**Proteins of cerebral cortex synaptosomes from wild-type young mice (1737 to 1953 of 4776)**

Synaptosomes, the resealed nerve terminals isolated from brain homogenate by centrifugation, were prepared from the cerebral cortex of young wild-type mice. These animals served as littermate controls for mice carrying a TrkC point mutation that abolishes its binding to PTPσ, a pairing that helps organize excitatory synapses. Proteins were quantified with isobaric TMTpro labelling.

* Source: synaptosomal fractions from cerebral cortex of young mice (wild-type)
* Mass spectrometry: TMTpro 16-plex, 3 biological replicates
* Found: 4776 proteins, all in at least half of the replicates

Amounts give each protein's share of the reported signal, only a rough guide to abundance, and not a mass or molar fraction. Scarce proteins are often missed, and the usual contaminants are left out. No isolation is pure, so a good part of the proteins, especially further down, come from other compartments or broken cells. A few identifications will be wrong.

rank	gene_name	name	amount (%)	annotated_in
1737	Asph	Aspartyl/asparaginyl beta-hydroxylase	0.011	endoplasmic reticulum and sarcoplasmic reticulum membrane
1738	Slc44a2	Choline transporter-like protein 2	0.011	cell membrane and mitochondrion
1739	Plcl2	Inactive phospholipase C-like protein 2	0.011	cytoplasm
1740	Psmd7	26S proteasome non-ATPase regulatory subunit 7	0.011	
1741	Vamp2	Vesicle-associated membrane protein 2	0.011	cytoplasmic vesicle and secretory vesicle
1742	Camsap3	Calmodulin-regulated spectrin-associated protein 3	0.011	cytoplasm and cytoskeleton
1743	Eps15	Epidermal growth factor receptor substrate 15	0.011	cytoplasm and cell membrane
1744	Atxn2	Ataxin-2	0.011	cytoplasm
1745	Sars2	Serine--tRNA ligase, mitochondrial	0.011	mitochondrion
1746	Sorcs2	VPS10 domain-containing receptor SorCS2	0.011	cell membrane and cell projection
1747	Rab24	Ras-related protein Rab-24	0.011	cytoplasm and cytosol
1748	Fnbp1	Formin-binding protein 1	0.011	cytoplasm and cytoskeleton
1749	Pgbd5	PiggyBac transposable element-derived protein 5	0.011	nucleus
1750	Ufl1	E3 UFM1-protein ligase 1	0.011	endoplasmic reticulum and cytoplasm
1751	Rps15a	Small ribosomal subunit protein uS8	0.011	cytoplasm and nucleus
1752	Snta1	Alpha-1-syntrophin	0.011	cell membrane and sarcolemma
1753	Hdac11	Histone deacetylase 11	0.011	nucleus
1754	Grik2/Grik3	Glutamate receptor ionotropic, kainate 2	0.011	cell membrane and postsynaptic cell membrane
1755	Marcksl1	MARCKS-related protein	0.011	cytoplasm and cytoskeleton
1756	Zmpste24	CAAX prenyl protease 1 homolog	0.011	endoplasmic reticulum and nucleus
1757	Ddx6	Probable ATP-dependent RNA helicase DDX6	0.011	cytoplasm and p-body
1758	Aldh1l2	Mitochondrial 10-formyltetrahydrofolate dehydrogenase	0.011	mitochondrion
1759	Bzw1	eIF5-mimic protein 2	0.011	
1760	Rpl28	Large ribosomal subunit protein eL28	0.011	cytoplasm
1761	Mrpl2	Large ribosomal subunit protein uL2m	0.011	mitochondrion
1762	Cnn3	Calponin-3	0.011	
1763	Hspa12b/Hspa12a	Heat shock 70 kDa protein 12B	0.011	
1764	Coro7	Coronin-7	0.011	Golgi and cytoplasmic vesicle
1765	Coro2a	Coronin-2A	0.011	
1766	Plppr3	Phospholipid phosphatase-related protein type 3	0.011	membrane
1767	Nav3/Ampd3	Neuron navigator 3	0.011	nucleus
1768	Epha5/Epha6/Ephb2/…	Ephrin type-A receptor 5	0.011	cell membrane and cell projection
1769	Tm9sf2	Transmembrane 9 superfamily member 2	0.011	endosome membrane and Golgi
1770	Cyth1/Cyth2/Cyth3	Cytohesin-1	0.011	cell membrane and cytoplasm
1771	Rasgrf2	Ras-specific guanine nucleotide-releasing factor 2	0.011	cytoplasm and cell membrane
1772	Clstn3	Calsyntenin-3	0.011	postsynaptic cell membrane and endoplasmic reticulum
1773	Fhl1	Four and a half LIM domains protein 1	0.011	cytoplasm and nucleus
1774	Plcg1	1-phosphatidylinositol 4,5-bisphosphate phosphodiesterase gamma-1	0.011	cell projection and lamellipodium
1775	Bcat1	Branched-chain-amino-acid aminotransferase, cytosolic	0.011	cytoplasm
1776	Dhodh	Dihydroorotate dehydrogenase (quinone), mitochondrial	0.011	mitochondrion
1777	Maip1/Myo16/Slc8a2	m-AAA protease-interacting protein 1, mitochondrial	0.011	mitochondrion
1778	Mrps27	Small ribosomal subunit protein mS27	0.011	cytoplasm and mitochondrion
1779	Dnajb14	DnaJ homolog subfamily B member 14	0.011	endoplasmic reticulum and nucleus
1780	Emc7	Endoplasmic reticulum membrane protein complex subunit 7	0.011	endoplasmic reticulum
1781	Ptpre/Ptpra	Receptor-type tyrosine-protein phosphatase epsilon	0.011	cell membrane and cytoplasm
1782	Rnmt	mRNA cap guanine-N(7) methyltransferase	0.011	nucleus
1783	Letmd1	LETM1 domain-containing protein 1	0.011	mitochondrion and nucleus
1784	Ecsit	Evolutionarily conserved signaling intermediate in Toll pathway, mitochondrial	0.011	cytoplasm and nucleus
1785	Cpne5/Cpne8	Copine-5	0.011	perikaryon and cell projection
1786	Fbxl20	F-box/LRR-repeat protein 20	0.011	cytoplasm
1787	Sh3gl3	Endophilin-A3	0.011	cytoplasm and early endosome membrane
1788	Scn1a	Sodium channel protein type 1 subunit alpha	0.011	cell membrane
1789	Ly6h	Lymphocyte antigen 6H	0.011	cell membrane
1790	Nploc4	Nuclear protein localization protein 4 homolog	0.011	cytoplasm and cytosol
1791	Cacnb3	Voltage-dependent L-type calcium channel subunit beta-3	0.011	cytoplasm
1792	Ssr1	Translocon-associated protein subunit alpha	0.011	endoplasmic reticulum
1793	Stim1	Stromal interaction molecule 1	0.011	cell membrane and endoplasmic reticulum
1794	Ehbp1	EH domain-binding protein 1	0.011	cytoplasm and membrane
1795	Tmeff1	Tomoregulin-1	0.011	cell membrane
1796	Ube2v1	Ubiquitin-conjugating enzyme E2 variant 1	0.011	nucleus
1797	Dhrs7b	Dehydrogenase/reductase SDR family member 7B	0.01	endoplasmic reticulum
1798	Snx5	Sorting nexin-5	0.01	endosome and early endosome
1799	Cisd2	CDGSH iron-sulfur domain-containing protein 2	0.01	endoplasmic reticulum and mitochondrion
1800	Gpt2	Alanine aminotransferase 2	0.01	
1801	Tbc1d10b	TBC1 domain family member 10B	0.01	cytoplasm
1802	Cdc42bpa	Serine/threonine-protein kinase MRCK alpha	0.01	cytoplasm and cell projection
1803	Cd81	CD81 antigen	0.01	cell membrane and basolateral cell membrane
1804	Tars3	Threonine--tRNA ligase 2, cytoplasmic	0.01	cytoplasm and nucleus
1805	Cfl2/Cfl1	Cofilin-2	0.01	nucleus and cytoplasm
1806	Ptcd3	Small ribosomal subunit protein mS39	0.01	mitochondrion
1807	Cpne1	Copine-1	0.01	nucleus and cytoplasm
1808	Ddx3x	ATP-dependent RNA helicase DDX3X	0.01	cell membrane and nucleus
1809	Fry	Protein furry homolog	0.01	cytoplasm and cytoskeleton
1810	Bri3bp	BRI3-binding protein	0.01	mitochondrion
1811	Ndufaf1	Complex I intermediate-associated protein 30, mitochondrial	0.01	mitochondrion
1812	Chordc1	Cysteine and histidine-rich domain-containing protein 1	0.01	
1813	Fxyd6	FXYD domain-containing ion transport regulator 6	0.01	cell membrane
1814	Dap3	Small ribosomal subunit protein mS29	0.01	mitochondrion
1815	Csnk1g2/Csnk1g3	Casein kinase I isoform gamma-2	0.01	cytoplasm and cell cortex
1816	Trappc3	Trafficking protein particle complex subunit 3	0.01	Golgi and endoplasmic reticulum
1817	Ppp6c	Serine/threonine-protein phosphatase 6 catalytic subunit	0.01	mitochondrion and cytoplasm
1818	Slc4a1	Band 3 anion transport protein	0.01	cell membrane and basolateral cell membrane
1819	Atat1	Alpha-tubulin N-acetyltransferase 1	0.01	cytoplasm and membrane
1820	Rpl27a	Large ribosomal subunit protein uL15	0.01	cytoplasm
1821	Nsmf	NMDA receptor synaptonuclear signaling and neuronal migration factor	0.01	nucleus and cytoplasm
1822	Lrrc8a	Volume-regulated anion channel subunit LRRC8A	0.01	cell membrane and lysosome
1823	Tmem132a	Transmembrane protein 132A	0.01	Golgi and endoplasmic reticulum
1824	Me2	NAD-dependent malic enzyme, mitochondrial	0.01	mitochondrion
1825	Vps35l	VPS35 endosomal protein-sorting factor-like	0.01	membrane and endosome
1826	Trappc4	Trafficking protein particle complex subunit 4	0.01	postsynaptic cell membrane and Golgi
1827	Pgp	Glycerol-3-phosphate phosphatase	0.01	
1828	Pik3r4	Phosphoinositide 3-kinase regulatory subunit 4	0.01	late endosome and cytoplasmic vesicle
1829	Calcoco1	Calcium-binding and coiled-coil domain-containing protein 1	0.01	cytoplasm and nucleus
1830	Erlec1	Endoplasmic reticulum lectin 1	0.01	endoplasmic reticulum
1831	Ndrg1	Protein NDRG1	0.01	cytoplasm and cytosol
1832	Pgls	6-phosphogluconolactonase	0.01	cytoplasm
1833	Nampt	Nicotinamide phosphoribosyltransferase	0.01	nucleus and cytoplasm
1834	Sacs	Sacsin	0.01	cytoplasm
1835	Ccdc90b	Coiled-coil domain-containing protein 90B, mitochondrial	0.01	mitochondrion
1836	Emc2	ER membrane protein complex subunit 2	0.01	endoplasmic reticulum
1837	Fdxr	NADPH:adrenodoxin oxidoreductase, mitochondrial	0.01	mitochondrion
1838	Fkbp15	FK506-binding protein 15	0.01	cytoplasm and cell projection
1839	Anxa11	Annexin A11	0.01	cytoplasm and melanosome
1840	Btbd17	BTB/POZ domain-containing protein 17	0.01	secreted
1841	Ociad2	OCIA domain-containing protein 2	0.01	endosome and mitochondrion
1842	Qrsl1	Glutamyl-tRNA(Gln) amidotransferase subunit A, mitochondrial	0.01	mitochondrion
1843	Cope	Coatomer subunit epsilon	0.01	cytoplasm and Golgi
1844	Pdp1	[Pyruvate dehydrogenase [acetyl-transferring]]-phosphatase 1, mitochondrial	0.01	mitochondrion
1845	Lnpep	Leucyl-cystinyl aminopeptidase	0.01	cell membrane and endomembrane system
1846	Itgb8	Integrin beta-8	0.01	cell membrane
1847	Hars2/Hars1	Histidine--tRNA ligase, mitochondrial	0.01	mitochondrion
1848	Pde4a	3',5'-cyclic-AMP phosphodiesterase 4A	0.01	cytoplasm and cytosol
1849	Cacna1c	Voltage-dependent L-type calcium channel subunit alpha-1C	0.01	cell membrane and sarcolemma
1850	Srpk2	SRSF protein kinase 2	0.01	cytoplasm and nucleus
1851	Prex1	Phosphatidylinositol 3,4,5-trisphosphate-dependent Rac exchanger 1 protein	0.01	cytoplasm and cytosol
1852	Cntnap5a	Contactin-associated protein like 5-1	0.01	membrane
1853	Prmt5	Protein arginine N-methyltransferase 5	0.01	cytoplasm and nucleus
1854	Nedd4l	E3 ubiquitin-protein ligase NEDD4-like	0.01	cytoplasm and Golgi
1855	Nif3l1	NIF3-like protein 1	0.01	cytoplasm and nucleus
1856	Rabl6	Rab-like protein 6	0.01	nucleus and cytoplasm
1857	Acss1	Acetyl-coenzyme A synthetase 2-like, mitochondrial	0.01	mitochondrion
1858	Arf6/Trim23	ADP-ribosylation factor 6	0.01	cytoplasm and cytosol
1859	Pmm1	Phosphomannomutase 1	0.01	cytoplasm
1860	Camsap2	Calmodulin-regulated spectrin-associated protein 2	0.01	cytoplasm and cytoskeleton
1861	Lsm14a	Protein LSM14 homolog A	0.01	cytoplasm and p-body
1862	Uchl3	Ubiquitin carboxyl-terminal hydrolase isozyme L3	0.01	cytoplasm
1863	Nrp2	Neuropilin-2	0.01	membrane
1864	Yes1/Fyn	Tyrosine-protein kinase Yes	0.01	cell membrane and cytoplasm
1865	Qars1	Glutamine--tRNA ligase	0.01	cytoplasm and cytosol
1866	Cbarp	Voltage-dependent calcium channel beta subunit-associated regulatory protein	0.01	cytoplasmic vesicle and secretory vesicle
1867	Epha6/Epha4/Ephb2/…	Ephrin type-A receptor 6	0.01	membrane
1868	Gcc2	GRIP and coiled-coil domain-containing protein 2	0.01	cytoplasm and Golgi
1869	Fkbp3	Peptidyl-prolyl cis-trans isomerase FKBP3	0.01	nucleus
1870	Atp5pd	ATP synthase peripheral stalk subunit d, mitochondrial	0.01	mitochondrion
1871	Fnbp1l	Formin-binding protein 1-like	0.01	cytoplasm and cytoskeleton
1872	Kras	GTPase KRas	0.01	cell membrane and endomembrane system
1873	Slc22a23	Solute carrier family 22 member 23	0.01	membrane
1874	Mtmr9	Myotubularin-related protein 9	0.01	cytoplasm and cell projection
1875	Prmt1	Protein arginine N-methyltransferase 1	0.01	nucleus and nucleoplasm
1876	Mtnd5	NADH-ubiquinone oxidoreductase chain 5	0.01	mitochondrion
1877	Celsr2	Cadherin EGF LAG seven-pass G-type receptor 2	0.01	cell membrane
1878	Pak3	Serine/threonine-protein kinase PAK 3	0.0099	cytoplasm
1879	Eif3h	Eukaryotic translation initiation factor 3 subunit H	0.0099	cytoplasm
1880	Eif3b	Eukaryotic translation initiation factor 3 subunit B	0.0099	cytoplasm and stress granule
1881	Lgi2	Leucine-rich repeat LGI family member 2	0.0099	secreted
1882	Cnot1	CCR4-NOT transcription complex subunit 1	0.0099	cytoplasm and p-body
1883	Sec61b	Protein transport protein Sec61 subunit beta	0.0099	endoplasmic reticulum
1884	Ccdc93	Coiled-coil domain-containing protein 93	0.0099	early endosome
1885	Mdga2	MAM domain-containing glycosylphosphatidylinositol anchor protein 2	0.0099	cell membrane
1886	Rpl12	Large ribosomal subunit protein uL11	0.0099	cytoplasm
1887	Vps28	Vacuolar protein sorting-associated protein 28 homolog	0.0099	cell membrane and late endosome membrane
1888	Celf2	CUGBP Elav-like family member 2	0.0099	nucleus and cytoplasm
1889	Acsl4	Long-chain-fatty-acid--CoA ligase 4	0.0098	mitochondrion and peroxisome
1890	Jph4	Junctophilin-4	0.0098	cell membrane and endoplasmic reticulum
1891	Lmbrd2	G-protein coupled receptor-associated protein LMBRD2	0.0098	cell membrane
1892	Spock2	Testican-2	0.0098	secreted and extracellular space
1893	Ndufb3	NADH dehydrogenase [ubiquinone] 1 beta subcomplex subunit 3	0.0098	mitochondrion
1894	Hexa	Beta-hexosaminidase subunit alpha	0.0098	lysosome
1895	Gabrb1/Gabrb2/Gabrb3	Gamma-aminobutyric acid receptor subunit beta-1	0.0098	postsynaptic cell membrane and cell membrane
1896	Mrps22	Small ribosomal subunit protein mS22	0.0097	mitochondrion
1897	Arpc3	Actin-related protein 2/3 complex subunit 3	0.0097	cytoplasm and cytoskeleton
1898	Tmem33	Transmembrane protein 33	0.0097	endoplasmic reticulum and melanosome
1899	Pon2	Serum paraoxonase/arylesterase 2	0.0097	membrane
1900	Copg1/Copg2	Coatomer subunit gamma-1	0.0097	cytoplasm and cytosol
1901	Kcnab1/Kcnab2	Voltage-gated potassium channel subunit beta-1	0.0097	cytoplasm and membrane
1902	Lrrtm1	Leucine-rich repeat transmembrane neuronal protein 1	0.0097	cell membrane and postsynaptic cell membrane
1903	Coq9	Ubiquinone biosynthesis protein COQ9, mitochondrial	0.0097	mitochondrion
1904	Hnrnpa1	Heterogeneous nuclear ribonucleoprotein A1	0.0096	nucleus and cytoplasm
1905	Kif3b	Kinesin-like protein KIF3B	0.0096	cytoplasm and cytoskeleton
1906	Ptprt	Receptor-type tyrosine-protein phosphatase T	0.0096	membrane
1907	Armc6	Armadillo repeat-containing protein 6	0.0096	
1908	Ndufaf3	NADH dehydrogenase [ubiquinone] 1 alpha subcomplex assembly factor 3	0.0096	nucleus and mitochondrion
1909	Ndufa11	NADH dehydrogenase [ubiquinone] 1 alpha subcomplex subunit 11	0.0096	mitochondrion
1910	Jam3	Junctional adhesion molecule C	0.0096	cell membrane and cell junction
1911	Enah	Protein enabled homolog	0.0096	cytoplasm and cytoskeleton
1912	Rhoq/Cdc42/Rac3/…	Rho-related GTP-binding protein RhoQ	0.0096	cytoplasm and cell membrane
1913	Dmxl1	DmX-like protein 1	0.0095	
1914	Hnrnph2/Hnrnph1	Heterogeneous nuclear ribonucleoprotein H2	0.0095	nucleus and nucleoplasm
1915	Rps14	Small ribosomal subunit protein uS11	0.0095	cytoplasm and nucleus
1916	Wdr11	WD repeat-containing protein 11	0.0095	cytoplasm and cytoskeleton
1917	Pgap1	GPI inositol-deacylase	0.0095	endoplasmic reticulum
1918	Vps4a	Vacuolar protein sorting-associated protein 4A	0.0095	late endosome membrane and midbody
1919	Slc9a1	Sodium/hydrogen exchanger 1	0.0095	cell membrane and basolateral cell membrane
1920	Dnajb12	DnaJ homolog subfamily B member 12	0.0095	endoplasmic reticulum and nucleus
1921	Eif3l	Eukaryotic translation initiation factor 3 subunit L	0.0095	cytoplasm
1922	Rgs9	Regulator of G-protein signaling 9	0.0095	membrane
1923	Pdpk1	3-phosphoinositide-dependent protein kinase 1	0.0095	cytoplasm and nucleus
1924	Abcd2	ATP-binding cassette sub-family D member 2	0.0095	peroxisome
1925	Apoo	MICOS complex subunit Mic26	0.0094	mitochondrion and endoplasmic reticulum
1926	Emb/Gk	Embigin	0.0094	cell membrane and synapse
1927	Stmn3	Stathmin-3	0.0094	Golgi and cell projection
1928	Ralbp1	RalA-binding protein 1	0.0094	cell membrane and cytoplasm
1929	Rasgrf1	Ras-specific guanine nucleotide-releasing factor 1	0.0094	
1930	FAM120A	Constitutive coactivator of PPAR-gamma-like protein 1	0.0094	cytoplasm and cell membrane
1931	Plppr2	Phospholipid phosphatase-related protein type 2	0.0094	membrane
1932	Cops5	COP9 signalosome complex subunit 5	0.0094	cytoplasm and cytosol
1933	Necab2/Necab1	N-terminal EF-hand calcium-binding protein 2	0.0094	cytoplasm and cell projection
1934	Cul4a	Cullin-4A	0.0094	
1935	Trappc10	Trafficking protein particle complex subunit 10	0.0094	Golgi
1936	Rgs14	Regulator of G-protein signaling 14	0.0094	nucleus and pml body
1937	Exoc3	Exocyst complex component 3	0.0094	cytoplasm and perinuclear region
1938	Nrgn	Neurogranin	0.0093	cytoplasm and synapse
1939	Rnf14	E3 ubiquitin-protein ligase RNF14	0.0093	cytoplasm and nucleus
1940	Larp1	La-related protein 1	0.0093	cytoplasm and cytoplasmic granule
1941	Mogs	Mannosyl-oligosaccharide glucosidase	0.0093	endoplasmic reticulum
1942	Trappc14	Trafficking protein particle complex subunit 14	0.0093	cytoplasm and cytoskeleton
1943	Chm	Rab proteins geranylgeranyltransferase component A 1	0.0093	cytoplasm and cytosol
1944	Adgrb3	Adhesion G protein-coupled receptor B3	0.0093	cell membrane
1945	Spcs2	Signal peptidase complex subunit 2	0.0093	endoplasmic reticulum
1946	Ghitm	Growth hormone-inducible transmembrane protein	0.0093	mitochondrion
1947	Adck1	AarF domain-containing protein kinase 1	0.0092	mitochondrion
1948	Synj2bp	Synaptojanin-2-binding protein	0.0092	mitochondrion and cytoplasm
1949	Tamm41	Phosphatidate cytidylyltransferase, mitochondrial	0.0092	mitochondrion
1950	Ddrgk1	DDRGK domain-containing protein 1	0.0092	endoplasmic reticulum
1951	Hebp1	Heme-binding protein 1	0.0092	cytoplasm
1952	Dnajc3	DnaJ homolog subfamily C member 3	0.0092	endoplasmic reticulum
1953	Npm1	Nucleophosmin	0.0092	nucleus and nucleolus